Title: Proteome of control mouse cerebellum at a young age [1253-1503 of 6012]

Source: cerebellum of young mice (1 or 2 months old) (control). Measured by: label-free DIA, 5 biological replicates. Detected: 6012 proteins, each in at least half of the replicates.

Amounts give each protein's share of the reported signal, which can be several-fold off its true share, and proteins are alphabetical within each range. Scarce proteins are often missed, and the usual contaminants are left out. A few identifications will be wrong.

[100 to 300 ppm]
symbol	protein_id
Acat2	Q8CAY6
Adss2	P46664
Apeh	Q8R146
Apmap	Q9D7N9
Arhgap44	Q5SSM3
Atp2a3	Q64518
Blvrb	Q923D2
Bphl	Q8R164
Bzw1	Q9CQC6
Cacybp	Q9CXW3
Cadm1	Q8R5M8
Cadps2	Q8BYR5
Caskin1	Q6P9K8
Cdc5l	Q6A068
Chd7	A2AJK6
Chmp4b	Q9D8B3
Clmn	Q8C5W0
Copb1	Q9JIF7
Cops4	O88544
Csnk2a1	Q60737
Cul5	Q9D5V5
Cyfip2	Q5SQX6
Dagla	Q6WQJ1
Dctn5	Q9QZB9
Dek	Q7TNV0
Dguok	Q9QX60
Diras2	Q5PR73
Dnaja1	P63037
Eci1	P42125
Eif3a	P23116
Eif3c	Q8R1B4
Eif5	P59325
Endod1	Q8C522
Enoph1	Q8BGB7
Epdr1	Q99M71
Eprs1	Q8CGC7
Erc1	Q99MI1
Fam98b	Q80VD1
Fen1	P39749
Gabbr1	Q9WV18
Glrx3	Q9CQM9
Gprin1	Q3UNH4
Gpx1	P11352
Gpx4	O70325
Grk2	Q99MK8
Grm2	Q14BI2
Gsk3a	Q2NL51
Gspt1	Q8R050
Gstt1	Q64471
Hapln4	Q80WM4
Hsd17b12	O70503
Hsd17b4	P51660
Iqsec1	Q8R0S2
Itgav	P43406
Itgb1	P09055
Itpa	Q9D892
Itsn1	Q9Z0R4
Kif21a	Q9QXL2
Kif2a	P28740
Klc2	O88448
Lgalsl	Q8VED9
Lrpprc	Q6PB66
Man2c1	Q91W89
Map2k4	P47809
Mars1	Q68FL6
Mccc1	Q99MR8
Mtnd4	P03911
Myo6	Q64331
Nadk2	Q8C5H8
Nedd4	P46935
Ogt	Q8CGY8
Osbp	Q3B7Z2
Pacs1	Q8K212
Pcnp	Q6P8I4
Pdcd6	P12815
Pgd	Q9DCD0
Phf5a	P83870
Pmm2	Q9Z2M7
Polr2i	P60898
Prkar2b	P31324
Psd2	Q6P1I6
Pspc1	Q8R326
Pycr2	Q922Q4
Rabggta	Q9JHK4
Ranbp3	Q9CT10
Rbfox3	Q8BIF2
Rcn2	Q8BP92
Rpl13	P47963
Rpl30	P62889
Rpn2	Q9DBG6
Rps27l	Q6ZWY3
Scn1b	P97952
Serpinb6	Q60854
Sf3a1	Q8K4Z5
Sf3a3	Q9D554
Slc4a10	Q5DTL9
Snx27	Q3UHD6
Srrm2	Q8BTI8
Srsf5	O35326
Synpr	Q8BGN8
Tagln	P37804
Tia1	P52912
Tmed4	Q8R1V4
Tom1	O88746
Top2b	Q64511
Tpp2	Q64514
Ttc7b	E9Q6P5
Vps25	Q9CQ80
Wbp11	Q923D5
Xpnpep1	Q6P1B1

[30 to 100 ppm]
gene	accession
Aamdc	Q8R0P4
Abhd14b	Q8VCR7
Abhd3	Q91ZH7
Acad9	Q8JZN5
Acot9	Q9R0X4
Actr1b	Q8R5C5
Acy1	Q99JW2
Adam23	Q9R1V7
Adap2	Q8R2V5
Aifm3	Q3TY86
Aldh4a1	Q8CHT0
Apip	Q9WVQ5
Arf6	P62331
Arfgap1	Q9EPJ9
Arl3	Q9WUL7
Arl8b	Q9CQW2
Armc6	Q8BNU0
Atad3a	Q925I1
Atg7	Q9D906
Atp9a	O70228
Btbd17	Q9DB72
Ccar1	Q8CH18
Cdv3	Q4VAA2
Ckap5	A2AGT5
Clic1	Q9Z1Q5
Clstn1	Q9EPL2
Clybl	Q8R4N0
Col4a1	P02463
Ctnna3	Q65CL1
Cyb5a	P56395
Dlgap4	B1AZP2
Dnajc6	Q80TZ3
Dynlt3	P56387
Eci2	Q9WUR2
Efhd2	Q9D8Y0
Eif1	P48024
Eif3f	Q9DCH4
Eif5b	Q05D44
Epb41	P48193
Eps15l1	Q60902
Ergic1	Q9DC16
Erp44	Q9D1Q6
Etf1	Q8BWY3
Ezr	P26040
Fkbp1a	P26883
Flna	Q8BTM8
Flot1	O08917
G6pdx	Q00612
Gak	Q99KY4
Glyr1	Q922P9
Gna11	P21278
Gpsm1	Q6IR34
Gria2	P23819
Gsr	P47791
H1-1	P43275
H2ac21	Q64522
Hdgf	P51859
Hnrnpdl	Q9Z130
Hnrnph2	P70333
Hsbp1	Q9CQZ1
Huwe1	Q7TMY8
Hypk	Q9CR41
Iars1	Q8BU30
Impdh2	P24547
Ipo9	Q91YE6
Kcnab2	P62482
Kpna3	O35344
Letm1	Q9Z2I0
Lpgat1	Q91YX5
Madd	Q80U28
Map1s	Q8C052
Mcat	Q8R3F5
Mesd	Q9ERE7
Mgll	O35678
Micu3	Q9CTY5
Mrpl21	Q9D1N9
Mtcl3	Q6NZL0
Mtfr1l	Q9CWE0
Mtmr2	Q9Z2D1
Nebl	Q9DC07
Nrxn1	Q9CS84
Osbpl1a	Q91XL9
Pank4	Q80YV4
Pck2	Q8BH04
Pdxp	P60487
Pea15	Q62048
Pkp4	Q68FH0
Ppp1r12a	Q9DBR7
Ppp1r1b	Q60829
Prmt1	Q9JIF0
Psma5	Q9Z2U1
Psmc4	P54775
Psmd13	Q9WVJ2
Psmd2	Q8VDM4
Psmd8	Q9CX56
Psme3	P61290
Ptgr3	Q8BGC4
Ptms	Q9D0J8
Ptpn11	P35235
Qki	Q9QYS9
Rab21	P35282
Rabep1	O35551
Rapgef4	Q9EQZ6
Rars1	Q9D0I9
Rbm8a	Q9CWZ3
Rcc2	Q8BK67
Relch	Q148V7
Rock2	P70336
Sart3	Q9JLI8
Shmt2	Q9CZN7
Sirt5	Q8K2C6
Slc17a6	Q8BLE7
Smarca5	Q91ZW3
Sptb	P15508
Strbp	Q91WM1
Strn3	Q9ERG2
Syne1	Q6ZWR6
Tcea1	P10711
Tcerg1	Q8CGF7
Tfrc	Q62351
Thyn1	Q91YJ3
Tln1	P26039
Tmem163	Q8C996
Tmem33	Q9CR67
Tnpo2	Q99LG2
Tpm4	Q6IRU2
Trappc4	Q9ES56
Twf2	Q9Z0P5
U2af1	Q9D883
Ubap2l	Q80X50
Ublcp1	Q8BGR9
Uchl3	Q9JKB1
Ufd1	P70362
Unc13a	Q4KUS2
Urod	P70697
Usp9x	P70398
Vapb	Q9QY76
Vwa8	Q8CC88
Wdr37	Q8CBE3
Zic2	Q62520
Zranb2	Q9R020